## Heat shock protein family A (Hsp70) member 13 (HSPA13) in Chlorocebus sabaeus

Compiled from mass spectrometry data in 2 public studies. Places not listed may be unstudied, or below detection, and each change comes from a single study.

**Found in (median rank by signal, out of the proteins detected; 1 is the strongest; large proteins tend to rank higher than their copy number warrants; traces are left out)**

- COS-7 cells | no. 2700 of 7900 (1 study)
- Vero E6 cells | no. 3900 of 6100 (1 study)
- Vero E6 cells (Chlorocebus sabaeus with Severe acute respiratory syndrome coronavirus 2) | no. 4000 of 6100 (1 study)